**CHLI, Magnesium-chelatase subunit ChlI, chloroplastic, Oryza sativa**

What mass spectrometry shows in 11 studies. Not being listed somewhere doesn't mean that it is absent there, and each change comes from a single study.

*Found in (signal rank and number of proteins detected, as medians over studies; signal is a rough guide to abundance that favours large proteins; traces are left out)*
• leaf — no. 210 of 4500 (8 studies, middle half 140 to 830)
• shoot (Oryza sativa with Rhizoctonia solani) — no. 430 of 4300 (1 study)
• shoot — no. 460 of 4300 (1 study)
• seedling — no. 460 of 4200 (1 study)
• leaf (Oryza sativa with Schizotetranychus oryzae) — no. 260 of 510 (1 study)
• leaf (Oryza sativa with Magnaporthe oryzae) — no. 1200 of 2300 (1 study)
• seed — no. 1900 of 6000 (1 study)
• anther — no. 1100 of 1700 (1 study)

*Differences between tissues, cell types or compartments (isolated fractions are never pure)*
• Oryza sativa; seed vs leaf: 2.1-fold lower (n=3)